Metabolites annotated in a Talaromyces amestolkiae culture extract from an Amazonian strain

A cultured Talaromyces amestolkiae strain from the Amazon region was extracted and profiled by liquid chromatography with tandem mass spectrometry. The compound names come from matching fragment spectra to spectral libraries and should be read as tentative annotations. Talaromyces is a genus of ascomycete moulds closely related to Penicillium.

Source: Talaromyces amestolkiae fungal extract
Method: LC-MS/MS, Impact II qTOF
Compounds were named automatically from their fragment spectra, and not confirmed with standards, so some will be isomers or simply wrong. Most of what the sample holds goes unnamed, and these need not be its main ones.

3-[(4-Hydroxyphenyl)methylidene]-2-methyl-6,7,8,8a-tetrahydropyrrolo[1,2-a]pyrazine-1,4-dione
cyclo(Tyr-Pro)
pyroGlu-Pro

Two of the annotated compounds are diketopiperazines built from tyrosine and proline: cyclo(Tyr-Pro) and a dehydro, N-methylated derivative with a benzylidene side chain. Cyclic dipeptides like these are common fungal products. PyroGlu-Pro may partly reflect peptides in the culture medium as well as the fungus itself.